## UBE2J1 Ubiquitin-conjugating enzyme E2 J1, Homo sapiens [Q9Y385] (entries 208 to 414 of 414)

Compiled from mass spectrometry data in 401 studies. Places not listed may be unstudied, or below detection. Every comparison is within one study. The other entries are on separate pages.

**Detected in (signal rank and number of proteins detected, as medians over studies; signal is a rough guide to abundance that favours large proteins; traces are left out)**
Hep3B2.1-7 cells	no. 4200 of 6600 (1 study)
A431 cells	no. 4600 of 8000 (2 studies, 4200 to 5100)
HepG2 cells	no. 4600 of 8000 (6 studies, 3300 to 5400)
AC16 cells	no. 4200 of 6500 (2 studies, 4000 to 4400)
liver metastasis	no. 4300 of 7000 (1 study)
microglia	no. 4400 of 7200 (1 study)
MIA PaCa-2 cells	no. 4500 of 7400 (2 studies, 3800 to 5100)
blood outgrowth endothelial cells	no. 4700 of 8300 (1 study)
HaCaT cells	no. 4900 of 9000 (2 studies, 4300 to 5600)
cholangiocytes	no. 4500 of 7500 (1 study)
brain endothelial cells	no. 4800 of 8500 (1 study)
H1299 cells	no. 4600 of 7500 (2 studies, 3900 to 5200)
H460 cells	no. 4300 of 6500 (1 study)
U-87 MG cells	no. 4700 of 7900 (2 studies, 4000 to 5300)
valve interstitial cells	no. 4600 of 7600 (1 study)
SH-SY5Y cells	no. 5100 of 9400 (4 studies, 4500 to 5700)
breast	no. 4500 of 7300 (1 study)
lung endothelial cells	no. 4900 of 8500 (1 study)
HCT116 cells	no. 4800 of 8300 (5 studies, 3800 to 5000)
LS174T cells	no. 4100 of 6000 (1 study)
GAMG cells	no. 4500 of 7400 (1 study)
SIG-M5 cells	no. 4100 of 5800 (1 study)
bone marrow mesenchymal stem cells	no. 4500 of 7100 (1 study)
MCF7 cells	no. 4700 of 7800 (7 studies, 3900 to 5800)
A549 cells	no. 4600 of 7400 (9 studies, middle half 3800 to 5600)
iPSC-derived neurons	no. 4400 of 6900 (3 studies, 4100 to 4700)
K029A cells	no. 4400 of 6600 (1 study)
LS180 cells	no. 5600 of 11000 (1 study)
foreskin fibroblasts	no. 4600 of 7200 (1 study)
mesangial cells	no. 4500 of 6800 (1 study)
NCI-H1975 cells	no. 4800 of 7900 (1 study)
MOLT-4 cells	no. 4200 of 6100 (1 study)
H441 cells	no. 4800 of 7600 (1 study)
prefrontal cortex	no. 5200 of 8500 (1 study)
BT-474 cells	no. 5000 of 8000 (2 studies, 4000 to 6100)
1321N1 cells	no. 5800 of 11000 (1 study)
lentoid bodies	no. 5300 of 8700 (1 study)
ovarian tumor	no. 5100 of 8100 (2 studies, 5000 to 5200)
osteoblasts	no. 4800 of 7100 (1 study)
prostate cancer cells	no. 5600 of 9600 (1 study)
A549 cells (Homo sapiens with Influenza A virus)	no. 5300 of 8600 (1 study)
cardiac endothelial cells	no. 5200 of 8400 (1 study)
WM239A cells	no. 4800 of 7200 (1 study)
DLD-1 cells	no. 5500 of 9300 (2 studies, 5300 to 5700)
glioblastoma cells	no. 5300 of 8700 (2 studies, 4900 to 5800)
iPSC-derived neural cells	no. 5200 of 8300 (1 study)
U2OS cells	no. 5100 of 8000 (5 studies, 4100 to 6200)
HFFF-TERT fibroblasts (Homo sapiens with Human betaherpesvirus 5)	no. 5100 of 7800 (1 study)
SW1990 cells	no. 4800 of 7000 (1 study)
HT-29 cells	no. 5600 of 9400 (2 studies, 5100 to 6200)
NB1 cells	no. 5300 of 8300 (2 studies, 4100 to 6500)
osteosarcoma cells	no. 4900 of 7100 (1 study)
trophectoderm-like cells	no. 5400 of 8600 (1 study)
neural stem cells	no. 5400 of 8400 (2 studies, 4100 to 6700)
hippocampal graft (Homo sapiens with Mus musculus)	no. 5200 of 7600 (1 study)
LM2 cells	no. 5100 of 7400 (1 study)
LPS141 cells	no. 5400 of 8200 (1 study)
BE(2)-C cells	no. 5200 of 7400 (1 study)
LS1034 cells	no. 5400 of 7900 (1 study)
PSN1 cells	no. 5700 of 8900 (1 study)
KYSE-270 cells	no. 5500 of 8300 (1 study)
BT-20 cells	no. 5500 of 8100 (1 study)
embryoid bodies	no. 6300 of 9500 (1 study)
lymphoma cell lines	no. 6100 of 9100 (1 study)
D283 Med cells	no. 6600 of 9600 (1 study)

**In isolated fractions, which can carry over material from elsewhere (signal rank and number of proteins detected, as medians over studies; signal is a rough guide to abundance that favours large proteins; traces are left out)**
P493-6 cells, membranes	no. 730 of 2700 (1 study)
HUVEC, culture medium	no. 890 of 3100 (1 study)
rhabdomyosarcoma cells, membranes	no. 1300 of 4500 (1 study)

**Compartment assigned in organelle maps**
endoplasmic reticulum	MRC-5 cells, HEK293 cells, THP-1 cells, iNeurons, CFBE41o- cells, A549 cells

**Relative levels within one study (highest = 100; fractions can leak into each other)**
SK-BR-3 cells 100, HCC1937 cells 83, HCC1954 cells 66, BT-549 cells 64, down to HCC1569 cells 45
BT-20 cells 100, HCC1419 cells 83, MDA-MB-157 cells 68, MCF7 cells 57, down to T47D cells 42
foreskin fibroblasts 100, embryoid bodies 52, embryonic stem cells 49
embryoid bodies 100, foreskin fibroblasts 67, embryonic stem cells 50
PL-21 cells 100, OCI-AML2 cells 86, MOLM-13 cells 77, SD-1 cells 69, down to SET-2 cells 18
Kasumi-9 cells 100, TANOUE cells 86, COG-LL-402h cells 85, P30-OHKUBO cells 83, down to RPMI-8402 cells 24
TT cells 100, SU.86.86 cells 63, KYSE-270 cells 25, COR-L24 cells 18
HUVEC 100, iPSC-derived endothelial cells 62, induced pluripotent stem cells 16
RPE1 cells 100, HEK293T cells 74, U2OS cells 67, HCT116 cells 54
SNU-387 cells 100, PLC/PRF/5 cells 84, Huh7 cells 74, HLF cells 52, down to HuH-6 cells 24
SK-MEL-2 cells 100, A431 cells 78, NCI-H2030 cells 74, MCF7 cells 68, down to K562 cells 38
SNU-387 cells 100, PLC/PRF/5 cells 84, Huh7 cells 75, HLF cells 52, down to PH5CM-LTb1 cells 22
NOMO-1 cells 100, K562 cells 53, MOLM-16 cells 49
fractions of HEK293T cells: REEP5-positive ER membrane vesicles 100, microsomes 94, whole 39

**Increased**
22Rv1 prostate cancer cells vs benign RWPE-1 cells, both in MEM [human 22Rv1 prostate cancer cells vs human RWPE-1 benign prostate epithelial cells]: 1.7x (n=3)
cisplatin vs dimethylformamide vehicle [human A549 lung carcinoma cells]: 1.8x (n=5)
EBV infection (7 days) vs uninfected [primary B cells isolated from human peripheral blood and cultured]: 1.5x (n=3)
EBV infection (14 days) vs uninfected [primary B cells isolated from human peripheral blood and cultured]: 2.5x (n=3)
EBV infection (28 days) vs uninfected [primary B cells isolated from human peripheral blood and cultured]: 2.9x (n=3)
24 h after induction vs uninduced, both DMSO vehicle [chromatin fraction of human BLaER1 cells]: 1.6x (n=3)
differentiated cells vs stem cells [differentiated epithelial cells of human colon organoids grown in vitro vs stem cells of human colon organoids grown in vitro]: 1.8x (n=3)
cortical organoids (BrainPhys medium) vs undifferentiated iPSCs [10-week cortical organoids differentiated from human induced pluripotent stem cells vs human induced pluripotent stem cells (UCLiOO017-A-1 line)]: 1.7x (n=3)
embryoid body differentiation vs undifferentiated stem cells [embryoid bodies differentiated from human HS980 embryonic stem cells vs human HS980 embryonic stem cells]: 2x (n=3)
MARCHF6 knockout vs non-targeting control [human HEK293T cells]: 1.4x (n=3)
day 7 of neuronal induction vs undifferentiated iPSCs [human iPSC-derived cells carrying doxycycline-inducible NGN2, cultured feeder-free]: 1.7x (n=3)
iPSC-derived endothelial cells (day 21) vs undifferentiated iPSCs [human iPSC-derived endothelial cells vs human induced pluripotent stem cells]: 4.2x (n=3)
day 17 of differentiation vs day 0 [human induced pluripotent stem cells differentiated into keratinocytes in culture]: 4.1x (n=5)
day 7 of neuronal differentiation vs undifferentiated iPSCs [human KOLF2.1J iPSCs differentiated into neurons in culture]: 2.2x (n=5)
day 10 of neuronal differentiation vs undifferentiated iPSCs [human KOLF2.1J iPSCs differentiated into neurons in culture]: 1.8x (n=5)
day 14 of neuronal differentiation vs undifferentiated iPSCs [human KOLF2.1J iPSCs differentiated into neurons in culture]: 1.6x (n=5)
day 21 of neuronal differentiation vs undifferentiated iPSCs [human KOLF2.1J iPSCs differentiated into neurons in culture]: 1.6x (n=5)
day 28 of neuronal differentiation vs undifferentiated iPSCs [human KOLF2.1J iPSCs differentiated into neurons in culture]: 2.5x (n=5)
day 7 of differentiation vs day 0 iPSCs [human Ff-I01 iPSCs differentiated into hepatocyte-like cells in 2D culture]: 1.9x (n=3)
day 9 of differentiation vs day 0 iPSCs [human Ff-I01 iPSCs differentiated into hepatocyte-like cells in 2D culture]: 1.9x (n=3)
day 11 of differentiation vs day 0 iPSCs [human Ff-I01 iPSCs differentiated into hepatocyte-like cells in 2D culture]: 2.1x (n=3)
day 13 of differentiation vs day 0 iPSCs [human Ff-I01 iPSCs differentiated into hepatocyte-like cells in 2D culture]: 2.4x (n=3); this study has 2 more such comparisons
10 nM R1881 vs ethanol vehicle [human LNCaP cells grown in charcoal-stripped serum medium]: quantified only in R1881 (n=3)
lung tumor vs normal tumor-adjacent tissue [lung tissue of non-small cell lung cancer patients]: 1.8x (n=25)
TGF-β1 (10 days) vs untreated [human MCF10A cells]: 1.6x (n=2)
long-term estrogen-deprived (LTED) vs parental, both serum-starved and unstimulated [human MCF7 breast cancer cells]: 2.3x (n=3)
long-term estrogen-deprived (LTED) cells in their own estrogen-free medium vs parental cells in normal medium [human MCF7 breast cancer cells]: 1.8x (n=3)
WEHI-092 (10 µM, 24 h) vs DMSO [human MDA-MB-231 breast cancer cells]: 1.6x (n=4)
PMA (96 h) vs untreated [human MO3.13 oligodendroglial cell line]: 2x (n=3)
PMA vs untreated [human MO3.13 oligodendroglial cell line]: 2.1x (n=3)
CAF-induced MDSC vs immature dendritic cells [monocyte-derived myeloid cells from healthy human blood donors]: 1.5x (n=3)
5 uM brequinar (7 days) vs DMSO [human PaTu-8902 pancreatic cancer cells]: 1.3x (n=3)
β-boswellic acid (50 µM, 48 h) vs untreated [human PC-3 prostate cancer cells]: 1.5x (n=3)
12 h after enzymatic dissociation vs undissociated monolayer [human induced pluripotent stem cell-derived retinal pigment epithelium monolayers]: 2x (n=3)
48 h after enzymatic dissociation vs undissociated monolayer [human induced pluripotent stem cell-derived retinal pigment epithelium monolayers]: 2x (n=3)
palbociclib 6 days vs 2 days [human RPE1 cells arrested in G1 with palbociclib]: 1.4x (n=3)
CTCF degradation by IAA (48 h) vs untreated [human SEM B-cell acute lymphoblastic leukemia cells carrying an auxin-inducible degron on CTCF]: 1.3x (n=3)
10 µM TBBPA vs DMSO (8 days) [in vitro differentiated human SGBS adipocytes]: 2.6x (n=4)
10 µM TCBPA vs DMSO (8 days) [in vitro differentiated human SGBS adipocytes]: 1.5x (n=4)
retinoic acid in 10% FBS for 6 days vs undifferentiated [human SH-SY5Y neuroblastoma cells]: 3x (n=3)
retinoic acid then retinoic acid plus TPA in 10% FBS for 6 days vs undifferentiated [human SH-SY5Y neuroblastoma cells]: 3.1x (n=3)
retinoic acid in 3% FBS for 6 days vs undifferentiated [human SH-SY5Y neuroblastoma cells]: 3.2x (n=3)
retinoic acid then retinoic acid plus TPA in 3% FBS for 6 days vs undifferentiated [human SH-SY5Y neuroblastoma cells]: 2.6x (n=3)
differentiation for 10 days vs undifferentiated, wild type [human SH-SY5Y neuroblastoma cells]: 1.5x (n=3)
prostratin vs untreated [human U1 promonocytic cells latently infected with HIV-1]: 1.7x (n=3)
DON plus prostratin vs untreated [human U1 promonocytic cells latently infected with HIV-1]: 1.4x (n=3)
prostratin vs untreated [human U937 promonocytic cells]: 2.3x (n=3)
TBXT-inhibiting DARPin D4 vs control DARPin E3_5, both with non-targeting sgRNA [human UM-Chor1 chordoma cells expressing Cas9]: 1.5x (n=3)
1 nM R1881 for 28 h vs DMSO [human VCaP prostate cancer cells after 2 days in hormone-deprived medium]: 1.9x (n=3)

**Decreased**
6 Gy irradiation (48 h) vs untreated, in PBRM1 knockout cells [human 1BR3-hTERT immortalized fibroblasts]: 1.5x (n=2)
SARS-CoV-2 infection (24 h) vs mock [human Calu-3 cells]: 1.4x (n=3)
1% O2 vs 20% O2 for 7 days [primary human coronary artery endothelial cells cultured for 7 days]: 2.1x (n=5)
Torin vs DMSO [cultured human cells (FamC set)]: 1.4x (n=4)
Torin vs DMSO [cultured human cells (FamB set)]: 1.4x (n=4)
Torin2 (24 h) vs DMSO [human HMC3 microglial cells]: 1.8x (n=3)
day 60 vs day 5 of maturation, wild type [human iPSC-derived cardiomyocytes]: quantified only in WT day 5 (n=3)
IFNγ plus LPS (48 h) vs untreated [macrophages differentiated from human induced pluripotent stem cells]: 2.3x (n=3)
IFNγ plus LPS vs IL-4 (48 h) [macrophages differentiated from human induced pluripotent stem cells]: 2.6x (n=3)
chronic BRAF-inhibitor resistant vs parental, both DMSO-treated [human K029A melanoma cells]: 2.3x (n=3)
differentiation day 1 (24 h) vs proliferating myoblasts (day -1) [immortalized human KM155C25 skeletal muscle satellite cells]: 1.4x (n=3)
100 nM crenolanib vs DMSO control [human MOLM-14 acute myeloid leukemia cells]: 1.7x (n=3)
M2a (M-CSF, then IL-4 and IL-13) vs M1 (GM-CSF, then LPS and IFN-γ) [primary human monocyte-derived macrophages differentiated in vitro from blood CD14+ monocytes]: quantified only in M1 (n=4)
day 120 vs day 40 in hSYN1::dTomato+ neurons [hSYN1::dTomato-positive cells FACS-sorted from telencephalic organoids grown from human H9 dual reporter stem cells]: 1.5x (n=3)
EZH2 inhibitor vs DMSO [human OCI-Ly18 diffuse large B cell lymphoma cells]: 2.1x (n=4)
DOT1L inhibitor plus EZH2 inhibitor vs DMSO [human OCI-Ly18 diffuse large B cell lymphoma cells]: 2.4x (n=4)
EZH2 inhibitor vs DMSO [human OCI-Ly7 diffuse large B cell lymphoma cells]: 1.7x (n=4)
20 nm ammonium gold nanoparticles (15 µg/mL, 24 h) vs untreated [undifferentiated human THP-1 monocytic cells]: 1.7x (n=3)

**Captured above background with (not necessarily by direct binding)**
FLAG-SPSB1 pull-down vs empty vector pull-down [anti-FLAG pull-downs from human 293FT cells]: quantified only in SPSB1 bait (n=4)
TXNDC15-GFP pull-down vs control IP [GFP pull-downs from human cultured epithelial cells]: 34x (n=2)
wild-type envelope pull-down vs control pull-down [anti-FLAG pull-downs from human HaCaT keratinocytes expressing FLAG-tagged dengue virus envelope protein]: quantified only in HaCaT WT E (n=3)
TurboID-CFTR WT pull-down vs non-transfected cells [streptavidin pull-downs of biotinylated proteins from human HEK293 cells]: quantified only in TurboID-CFTR WT (n=4)
GPER1-APEX2 proximity labelling vs APEX2-NES control [streptavidin pull-downs of biotinylated proteins from human HEK293T cells transiently expressing APEX2 fusion proteins]: 3.5x (n=3)
GPER1-APEX2 with estradiol vs APEX2-NES control [streptavidin pull-downs of biotinylated proteins from human HEK293T cells transiently expressing APEX2 fusion proteins]: 4.2x (n=3)
NS4B-APEX2 induced with doxycycline vs mock [neutravidin pull-downs of biotinylated proteins from human Flp-In T-REx HEK293T cells with inducible NS4B-APEX2]: 2.6x (n=3)
PLD3-FLAG pull-down vs untagged PLD3 control [anti-FLAG pull-downs from human HEK293T cells co-expressing PLD3 and FICD]: quantified only in PLD3-FLAG bait (n=3)
TurboID-TMEM120A vs TurboID-NES [streptavidin pull-downs from ER membrane fractions of human HEK293T cells treated with oleic acid]: 18x (n=3)
IRE1α-TurboID vs V5-TurboID control, both with tunicamycin [streptavidin pull-downs of biotinylated proteins from human HMC-1.2 mast cell leukemia cells expressing IRE1α-TurboID vs streptavidin pull-downs of biotinylated proteins from human HMC-1.2 mast cell leukemia cells expressing V5-TurboID]: quantified only in IRE1a TM (n=3)
mEGFP-SEC22B pull-down vs mEGFP alone pull-down [GFP-Trap pull-downs from lentivirally transduced human HUVECs]: quantified only in SEC22B-GFP (n=3)
NS2A BioID vs negative control [BioID proximity-labelled proteins from human T-REx HEK293 cells]: 31x (n=3)
NS2B BioID vs negative control [BioID proximity-labelled proteins from human T-REx HEK293 cells]: 16x (n=4)
NS4A BioID vs negative control [BioID proximity-labelled proteins from human T-REx HEK293 cells]: 34x (n=4)
NS4B BioID vs negative control [BioID proximity-labelled proteins from human T-REx HEK293 cells]: 21x (n=4)
Rab3b-APEX2 pull-down vs NES-APEX2 pull-down [streptavidin pull-downs of biotinylated proteins from human umbilical vein endothelial cells (HUVEC)]: 2.4x (n=3)

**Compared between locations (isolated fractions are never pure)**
membrane/organelle fraction vs cytosol, resting cells [Homo sapiens CD4+ T cells]: 3x higher (n=3)
isolated cerebral vessels vs bulk cortical tissue [cortical brain tissue of healthy adult humans]: 2.6x higher (n=4)
foreskin fibroblasts vs H9 embryonic stem cells [Homo sapiens]: 2x higher (n=3)
foreskin fibroblasts vs HS980 embryonic stem cells [Homo sapiens]: 1.3x higher (n=3)
microsomes vs cell lysate [human HEK293T cells expressing cleavable epitope-tagged REEP5]: 2.2x higher (n=3)
HUVECs vs iPSCs [Homo sapiens]: 6.3x higher (n=3)
ductal organoids vs exocrine tissue [Homo sapiens]: 2.4x lower (n=2)
PC3 vs 22RV1 cells, both vehicle controls in full medium [Homo sapiens]: 2.9x lower (n=2)

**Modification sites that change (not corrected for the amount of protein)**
S184 phosphorylation (Q9Y385): 30 min anti-IgM stimulation vs unstimulated, both with DMSO solvent [human BL-2 Burkitt lymphoma cells]: 1.5x higher (n=2)
S184 phosphorylation (Q9Y385): CRP-XL (10 µg/ml, 5 min) vs resting [washed blood platelets from healthy adult volunteers]: 4.6x higher (n=5)
S184 phosphorylation (Q9Y385): vvDD-IL2 vaccinia virus infection vs mock [human PANC-1 pancreatic carcinoma cells]: 2.1x higher (n=4)
S184 phosphorylation (Q9Y385): USP7 inhibitor (2 h) vs untreated [human retinal pigment epithelial cells]: 1.9x higher (n=3)
S184 phosphorylation (Q9Y385): USP7 inhibitor (4 h) vs untreated [human retinal pigment epithelial cells]: 2.2x higher (n=2)
S184 phosphorylation (Q9Y385): okadaic acid vs untreated [human retinal pigment epithelial cells]: 2.1x higher (n=3)
S184 phosphorylation (Q9Y385): lipid-tethered Siglec-9 glycopolypeptide vs vehicle, both with LPS for 5 min [CMAS knockout THP-1 macrophages stimulated with LPS]: 2.9x higher (n=3)
S251 phosphorylation (Q9Y385): MRTX1257 (72 h) vs DMSO [human NCI-H358 lung cancer cells]: 1.5x higher (n=4)
S251 phosphorylation (Q9Y385): USP7 inhibitor (2 h) vs untreated [human retinal pigment epithelial cells]: 2x lower (n=3)
S251 phosphorylation (Q9Y385): USP7 inhibitor (4 h) vs untreated [human retinal pigment epithelial cells]: 3.5x lower (n=2)
S251 phosphorylation (Q9Y385): okadaic acid vs untreated [human retinal pigment epithelial cells]: 1.4x lower (n=3)
S251 phosphorylation (Q9Y385): DYRK1A(WT)-SFB overexpression vs parental [human RPE-1 retinal pigment epithelial cells]: 2.2x higher (n=4)
S251 phosphorylation (Q9Y385): kinase-dead DYRK1A(K188R)-SFB vs wild-type DYRK1A-SFB overexpression [human RPE-1 retinal pigment epithelial cells]: 1.7x lower (n=4)
S261 phosphorylation (Q9Y385): vvDD-IL2 vaccinia virus infection vs mock [human PANC-1 pancreatic carcinoma cells]: 2.8x higher (n=4)
S266 phosphorylation (Q9Y385): CT45 siRNA vs control siRNA, untreated [human 59M ovarian cancer cells]: 2.2x higher (n=4)
S266 phosphorylation (Q9Y385): CRP-XL (10 µg/ml, 5 min) vs resting [washed blood platelets from healthy adult volunteers]: 1.3x higher (n=5)
S266 phosphorylation (Q9Y385): 10% serum (10 min) vs untreated [human DLD-1 cells]: 1.7x higher (n=4)
S266 phosphorylation (Q9Y385): monkeypox virus infection (24 h) vs mock [human foreskin fibroblast HFF-1 cells]: 1.5x lower (n=5)
S266 phosphorylation (Q9Y385): activation for 6 h vs unstimulated [human Jurkat T cells]: 1.8x higher (n=3)
S266 phosphorylation (Q9Y385): activation for 18 h vs unstimulated [human Jurkat T cells]: 2.6x higher (n=3)
S266 phosphorylation (Q9Y385): overnight delay vs direct processing, both snap-frozen [mononuclear cells from acute myeloid leukemia patient blood, snap-frozen]: 2.7x lower (n=2)
S266 phosphorylation (Q9Y385): DYRK1A(WT)-SFB overexpression vs parental [human RPE-1 retinal pigment epithelial cells]: 1.9x higher (n=4)
S266 phosphorylation (Q9Y385): kinase-dead DYRK1A(K188R)-SFB vs wild-type DYRK1A-SFB overexpression [human RPE-1 retinal pigment epithelial cells]: 1.8x lower (n=4)
S266 phosphorylation (Q9Y385): SCF (30 min) vs untreated [human skin-derived mast cells cultured from skin]: 2.5x higher (n=3)
S266 phosphorylation (Q9Y385): SCF (30 min) vs untreated [human skin-derived mast cells cultured from foreskin tissue]: 2.5x higher (n=3)
S266 phosphorylation (Q9Y385): 4 days vs 0 min of differentiation [human pluripotent stem cells differentiating into cerebral organoids]: 2x higher (n=4)
S266 phosphorylation (Q9Y385): 8 days vs 0 min of differentiation [human pluripotent stem cells differentiating into cerebral organoids]: 2.4x higher (n=4)
S266 phosphorylation (Q9Y385): LB-100 (4 µM, 12 h) vs untreated [human SW-480 colorectal adenocarcinoma cells]: 2.3x higher (n=4)
S266 phosphorylation (Q9Y385): 10 µM L41 (72 h) vs untreated [human U251 glioblastoma cells]: 7.8x lower (n=4)
S268 phosphorylation (Q9Y385): CT45 siRNA vs control siRNA, carboplatin [human 59M ovarian cancer cells]: 2x higher (n=4)
T267 phosphorylation (Q9Y385): CT45 siRNA vs control siRNA, untreated [human 59M ovarian cancer cells]: 2.9x higher (n=4)
T267 phosphorylation (Q9Y385): CT45 siRNA vs control siRNA, carboplatin [human 59M ovarian cancer cells]: 1.9x higher (n=4)
T267 phosphorylation (Q9Y385): differentiated adipocytes (solvent) vs preadipocytes [differentiated human SGBS adipocytes at day 12 vs human SGBS preadipocytes]: quantified only in solvent (n=4)